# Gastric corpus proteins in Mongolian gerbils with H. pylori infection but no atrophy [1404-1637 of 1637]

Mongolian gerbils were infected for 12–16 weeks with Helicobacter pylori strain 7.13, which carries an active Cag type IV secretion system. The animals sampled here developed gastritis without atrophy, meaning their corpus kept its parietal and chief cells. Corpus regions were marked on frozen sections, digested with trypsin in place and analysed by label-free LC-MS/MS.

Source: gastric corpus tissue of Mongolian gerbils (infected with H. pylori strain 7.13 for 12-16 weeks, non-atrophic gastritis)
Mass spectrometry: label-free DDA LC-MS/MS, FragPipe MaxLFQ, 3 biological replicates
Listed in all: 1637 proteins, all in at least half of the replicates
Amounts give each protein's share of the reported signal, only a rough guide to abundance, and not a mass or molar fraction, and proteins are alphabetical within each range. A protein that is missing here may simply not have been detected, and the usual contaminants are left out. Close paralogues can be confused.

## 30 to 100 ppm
NP_001037756.1 – splicing factor U2AF 35 kDa subunit
NP_076467.2 – Golgi phosphoprotein 3
XP_021482534.1 – methionine adenosyltransferase 2 subunit beta isoform X1
XP_021483959.1 – rho-associated protein kinase 2
XP_021486760.1 – oxysterol-binding protein-related protein 3 isoform X1
XP_021488909.1 – CLIP-associating protein 1 isoform X11
XP_021489033.1
XP_021489995.1 – angiotensin-converting enzyme-like
XP_021491467.1 – mitochondrial amidoxime reducing component 2
XP_021492254.1 – 28S ribosomal protein S22, mitochondrial
XP_021495295.1 – apoptotic chromatin condensation inducer in the nucleus isoform X1
XP_021495307.1 – protein arginine N-methyltransferase 5
XP_021496499.1 – cytoskeleton-associated protein 5
XP_021499684.1 – afadin isoform X6
XP_021500171.1 – protein phosphatase 1 regulatory subunit 21
XP_021500440.1 – glycerol-3-phosphate phosphatase
XP_021503029.1 – bcl-2-associated transcription factor 1 isoform X1
XP_021504984.1 – cell division cycle 5-like protein
XP_021506859.1 – vesicle transport through interaction with t-SNAREs homolog 1B
XP_021507886.1 – golgin subfamily A member 4 isoform X1
XP_021508100.1 – SUN domain-containing protein 2 isoform X1
XP_021509102.1 – WAS/WASL-interacting protein family member 2 isoform X1
XP_021510547.1 – carboxypeptidase D
XP_021510991.1 – lysosome-associated membrane glycoprotein 1 isoform X1
XP_021511183.1 – acetolactate synthase-like protein
XP_021512192.1 – probable 2-oxoglutarate dehydrogenase E1 component DHKTD1, mitochondrial isoform X2
XP_021513629.1 – tripartite motif-containing protein 2-like
XP_021514121.1 – protein scribble homolog isoform X1
XP_021516380.1 – glycogen phosphorylase, brain form
XP_021517012.1 – complement component 1 Q subcomponent-binding protein, mitochondrial
XP_021517642.1 – dnaJ homolog subfamily B member 6 isoform X2
XP_021517921.1 – mitochondrial import inner membrane translocase subunit TIM50
XP_021519633.1 – eosinophil peroxidase

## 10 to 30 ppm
Ctbp1 – C-terminal-binding protein 1
Eif4e – Eukaryotic translation initiation factor 4E
Mtpn – Myotrophin
NP_001001632.1 – tropomyosin alpha-3 chain
NP_001002067.1 – splicing factor 3B subunit 6
NP_001102376.1 – charged multivesicular body protein 2a
NP_001253557.1 – obg-like ATPase 1
NP_001387844.1 – transcriptional activator protein Pur-alpha
Ppp2r5e – Serine/threonine-protein phosphatase 2A 56 kDa regulatory subunit epsilon isoform
Prkca – Protein kinase C alpha type from Rattus norvegicus
XP_003497369.1 – 26S proteasome regulatory subunit 6A isoform X1
XP_005338569.1 – high mobility group protein B3 isoform X1
XP_008826411.1 – protein S100-A10
XP_021481900.1 – 39S ribosomal protein L15, mitochondrial
XP_021481941.1 – mannose-1-phosphate guanyltransferase alpha
XP_021482056.1 – vacuolar protein sorting-associated protein 13C-like, partial
XP_021482112.1 – ATP-dependent Clp protease ATP-binding subunit clpX-like, mitochondrial, partial
XP_021482385.1 – aldo-keto reductase family 1 member C13-like
XP_021482408.1 – transmembrane protein 141
XP_021482489.1 – kallistatin
XP_021482570.1 – ER membrane protein complex subunit 1 isoform X1
XP_021482786.1 – cationic amino acid transporter 2 isoform X1
XP_021482945.1 – ankyrin-2-like, partial
XP_021483715.1 – lipoprotein lipase
XP_021483889.1 – chromogranin-A
XP_021484081.1 – oxidation resistance protein 1 isoform X1
XP_021484182.1 – tyrosine-protein kinase Lyn-like, partial
XP_021484761.1 – RNA-binding motif protein, X chromosome isoform X1
XP_021485069.1 – la-related protein 4B, partial
XP_021485454.1 – eukaryotic translation initiation factor 3 subunit L, partial
XP_021485657.1 – inositol 1,4,5-trisphosphate receptor type 3
XP_021486081.1 – ribosomal protein S6 kinase alpha-3-like, partial
XP_021486337.1 – wolframin
XP_021486471.1 – endothelin-converting enzyme 1 isoform X1
XP_021486669.1 – NHL repeat-containing protein 2
XP_021486736.1 – dnaJ homolog subfamily C member 1
XP_021487193.1 – UDP-glucose 4-epimerase
XP_021487277.1
XP_021487339.1 – S-adenosylhomocysteine hydrolase-like protein 1
XP_021487415.1 – NADH dehydrogenase [ubiquinone] 1 alpha subcomplex subunit 9, mitochondrial
XP_021487517.1 – inter-alpha-trypsin inhibitor heavy chain H2
XP_021487874.1 – enhancer of mRNA-decapping protein 4 isoform X1
XP_021487916.1 – cAMP-dependent protein kinase catalytic subunit alpha isoform X1
XP_021487932.1 – serine/threonine-protein kinase N1 isoform X2
XP_021487990.1 – tumor protein D52
XP_021488066.1 – putative oxidoreductase
XP_021488362.1 – adipocyte enhancer-binding protein 1 isoform X1
XP_021488386.1 – AP-1 complex subunit beta-1 isoform X1
XP_021488535.1 – 26S proteasome non-ATPase regulatory subunit 7
XP_021488759.1 – homer protein homolog 2
XP_021488771.1 – ectonucleoside triphosphate diphosphohydrolase 1
XP_021489091.1 – uroporphyrinogen decarboxylase
XP_021489196.1 – pleckstrin homology domain-containing family D member 1
XP_021489340.1 – dynactin subunit 4 isoform X1
XP_021489974.1 – ATP-dependent RNA helicase DDX42
XP_021490254.1 – sepiapterin reductase
XP_021490482.1 – aldehyde dehydrogenase family 3 member B2-like
XP_021490763.1 – mitochondrial fission factor
XP_021490888.1 – inter-alpha-trypsin inhibitor heavy chain H1 isoform X2
XP_021491011.1 – choline-phosphate cytidylyltransferase A isoform X1
XP_021491177.1 – 5'(3')-deoxyribonucleotidase, cytosolic type isoform X2
XP_021491255.1 – 28S ribosomal protein S7, mitochondrial
XP_021491488.1 – galactokinase
XP_021491557.1 – selenide, water dikinase 2
XP_021491591.1 – sulfotransferase 1A1
XP_021491611.1 – coronin-1A
XP_021491829.1 – dnaJ homolog subfamily B member 11
XP_021491921.1 – raftlin isoform X1
XP_021491939.1 – switch-associated protein 70 isoform X1
XP_021492490.1 – putative hydrolase RBBP9
XP_021492503.1 – nuclear factor 1 C-type isoform X1
XP_021492539.1 – tight junction protein ZO-3
XP_021492560.1 – nicalin isoform X1
XP_021492886.1 – methyltransferase-like 26
XP_021492895.1 – peroxisomal 2,4-dienoyl-CoA reductase
XP_021493200.1 – rho guanine nucleotide exchange factor 7 isoform X1
XP_021493598.1 – brefeldin A-inhibited guanine nucleotide-exchange protein 2
XP_021493724.1 – regulator of nonsense transcripts 1 isoform X1
XP_021493821.1 – microtubule-associated protein 1S
XP_021493938.1 – band 4.1-like protein 3 isoform X1
XP_021493972.1 – talin-2 isoform X2
XP_021494500.1 – selenocysteine-specific elongation factor
XP_021494569.1 – heterogeneous nuclear ribonucleoprotein A/B isoform X2
XP_021494901.1 – calcium-binding mitochondrial carrier protein Aralar1 isoform X1
XP_021495152.1 – brain-specific angiogenesis inhibitor 1-associated protein 2 isoform X1
XP_021495154.1 – palmitoyl-protein thioesterase 1
XP_021495183.1 – myosin phosphatase Rho-interacting protein isoform X1
XP_021495204.1 – COP9 signalosome complex subunit 3
XP_021495247.1 – ribosome-releasing factor 2, mitochondrial isoform X1
XP_021495435.1 – apolipoprotein A-I
XP_021495565.1 – collagen alpha-4(VI) chain-like
XP_021495594.1 – soluble calcium-activated nucleotidase 1
XP_021495845.1 – kinesin light chain 4
XP_021496257.1 – regulator of microtubule dynamics protein 3
XP_021496360.1 – protein NOXP20
XP_021496501.1 – mitochondrial carrier homolog 2
XP_021496506.1 – ADP-ribosylation factor
XP_021496610.1 – thioredoxin reductase 1, cytoplasmic isoform X1
XP_021497175.1 – polypeptide N-acetylgalactosaminyltransferase 12
XP_021497385.1 – deoxyguanosine kinase, mitochondrial
XP_021497554.1 – xaa-Pro dipeptidase isoform X1
XP_021497819.1 – echinoderm microtubule-associated protein-like 2 isoform X1
XP_021498041.1 – PRA1 family protein 3
XP_021498328.1 – DNA ligase 3 isoform X1
XP_021498494.1 – adenylyl cyclase-associated protein 2 isoform X1
XP_021498524.1 – F-actin-uncapping protein LRRC16A isoform X1
XP_021498842.1 – tubulin--tyrosine ligase-like protein 12
XP_021499275.1 – AT-rich interactive domain-containing protein 1A isoform X1
XP_021499276.1 – selenide, water dikinase 1
XP_021499439.1 – transcription activator BRG1 isoform X1
XP_021499582.1 – wiskott-Aldrich syndrome protein family member 2
XP_021500168.1 – epithelial cell adhesion molecule
XP_021500217.1 – putative hydroxypyruvate isomerase
XP_021500380.1 – importin-5
XP_021500391.1 – caskin-1 isoform X1
XP_021500676.1 – formin-binding protein 1-like isoform X1
XP_021500757.1 – dual oxidase 2
XP_021500795.1 – D-beta-hydroxybutyrate dehydrogenase, mitochondrial
XP_021500818.1 – ethanolamine-phosphate phospho-lyase
XP_021501058.1 – SWI/SNF-related matrix-associated actin-dependent regulator of chromatin subfamily A-like protein 1
XP_021501204.1 – serine/threonine-protein kinase MRCK beta isoform X2
XP_021501852.1 – plakophilin-3 isoform X1
XP_021502415.1 – ubiquitin-associated protein 2-like isoform X1
XP_021502683.1 – calmin
XP_021503053.1 – pleckstrin homology domain-containing family A member 7 isoform X1
XP_021503417.1 – plasminogen isoform X1
XP_021503584.1 – tyrosine-protein phosphatase non-receptor type 23
XP_021503841.1 – solute carrier family 2, facilitated glucose transporter member 4 isoform X1
XP_021503866.1 – transmembrane protein 102
XP_021503975.1 – interferon regulatory factor 2-binding protein 2 isoform X1
XP_021504287.1 – SWI/SNF-related matrix-associated actin-dependent regulator of chromatin subfamily A member 5
XP_021504324.1 – phosphatidylinositol 4-phosphate 3-kinase C2 domain-containing subunit gamma
XP_021504379.1 – echinoderm microtubule-associated protein-like 4 isoform X1
XP_021504663.1 – plasminogen activator inhibitor 1 RNA-binding protein isoform X1
XP_021504920.1 – gamma-soluble NSF attachment protein
XP_021505057.1 – CCA tRNA nucleotidyltransferase 1, mitochondrial
XP_021505600.1 – 39S ribosomal protein L47, mitochondrial isoform X1
XP_021505735.1 – collagen alpha-1(XIV) chain isoform X1
XP_021505850.1 – Golgi-specific brefeldin A-resistance guanine nucleotide exchange factor 1 isoform X2
XP_021505911.1 – G protein-regulated inducer of neurite outgrowth 3
XP_021506833.1 – phosphatidate cytidylyltransferase 2
XP_021507031.1 – 28S ribosomal protein S18b, mitochondrial
XP_021507127.1 – phenazine biosynthesis-like domain-containing protein isoform X1
XP_021507197.1 – filamin A-interacting protein 1-like isoform X1
XP_021507291.1 – misshapen-like kinase 1 isoform X1
XP_021507430.1 – carboxymethylenebutenolidase homolog
XP_021507461.1 – septin-10 isoform X1
XP_021507529.1 – syntaxin-5
XP_021507603.1 – sarcosine dehydrogenase, mitochondrial isoform X1
XP_021508091.1 – mitochondrial import receptor subunit TOM22 homolog
XP_021508163.1 – peptidyl-prolyl cis-trans isomerase NIMA-interacting 1
XP_021508360.1 – ARF GTPase-activating protein
XP_021508554.1 – KN motif and ankyrin repeat domain-containing protein 3
XP_021508749.1 – extended synaptotagmin-2 isoform X1
XP_021508768.1 – U2 snRNP-associated SURP motif-containing protein isoform X1
XP_021508917.1 – activator of 90 kDa heat shock protein ATPase homolog 1
XP_021508935.1 – RNA-binding protein 47 isoform X1
XP_021508952.1 – SNW domain-containing protein 1 isoform X2
XP_021509336.1 – leukocyte elastase inhibitor
XP_021509844.1 – adenylosuccinate synthetase isozyme 1
XP_021510413.1 – 39S ribosomal protein L53, mitochondrial
XP_021510454.1 – extended synaptotagmin-1
XP_021510873.1 – tumor susceptibility gene 101 protein
XP_021511338.1 – neurobeachin-like protein 1, partial
XP_021511404.1 – guanine nucleotide-binding protein subunit alpha-13
XP_021511616.1 – N-acetylgalactosamine kinase
XP_021512040.1 – isocitrate dehydrogenase
XP_021512494.1 – ubiquitin carboxyl-terminal hydrolase MINDY-1
XP_021513009.1 – protein phosphatase 1 regulatory subunit 12C isoform X1
XP_021513096.1 – tryptophan--tRNA ligase, mitochondrial
XP_021513117.1 – rabankyrin-5
XP_021513505.1 – phospholipase A-2-activating protein
XP_021514414.1 – tyrosine--tRNA ligase, mitochondrial
XP_021515777.1 – 5'-AMP-activated protein kinase catalytic subunit alpha-1
XP_021516238.1 – carbonyl reductase family member 4
XP_021516480.1 – leucine-rich repeat-containing protein 9-like
XP_021516511.1 – nardilysin isoform X1
XP_021516617.1 – 26S proteasome non-ATPase regulatory subunit 5
XP_021516815.1 – hormone-sensitive lipase isoform X1
XP_021517069.1 – ras-related protein Rab-27B
XP_021517245.1 – THO complex subunit 1
XP_021518166.1 – vacuolar protein sorting-associated protein 26B
XP_021519337.1 – E3 ubiquitin-protein ligase HUWE1 isoform X1
XP_021519658.1 – beta-catenin-like protein 1

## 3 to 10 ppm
NP_001034117.2 – beta-centractin
XP_006992177.1 – ubiquitin carboxyl-terminal hydrolase 7 isoform X1
XP_021484217.1 – spectrin alpha chain, erythrocytic 1, partial
XP_021485342.1 – oxysterol-binding protein-related protein 10-like
XP_021498205.1 – protein FAM114A2 isoform X1
XP_021498781.1 – C-Jun-amino-terminal kinase-interacting protein 4 isoform X5
XP_021499481.1 – long-chain fatty acid transport protein 4
XP_021499923.1 – cytosolic acyl coenzyme A thioester hydrolase isoform X1
XP_021500297.1 – GRB10-interacting
XP_021501738.1 – cytospin-A
XP_021504049.1 – unconventional myosin-XIX isoform X1
XP_021504193.1 – kinesin-like protein KIF21A
XP_021507131.1 – nucleolar RNA helicase 2
XP_021508761.1 – interferon regulatory factor 2-binding protein-like
XP_021509933.1 – FAS-associated factor 1
XP_021511019.1 – NEDD8-activating enzyme E1 regulatory subunit
XP_021519801.1 – deoxynucleoside triphosphate triphosphohydrolase SAMHD1